## LSS – Terpene cyclase/mutase family member in Chlorocebus sabaeus

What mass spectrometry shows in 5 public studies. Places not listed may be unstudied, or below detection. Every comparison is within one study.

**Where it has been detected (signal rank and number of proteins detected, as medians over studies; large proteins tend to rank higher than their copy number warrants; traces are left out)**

COS-7 cells | no. 1200 of 7900 (1 study)
Vero E6 cells | no. 1500 of 5100 (2 studies, 1200 to 1800)
Vero E6 cells (Chlorocebus sabaeus with Severe acute respiratory syndrome coronavirus 2) | no. 1900 of 4300 (4 studies, 760 to 2300)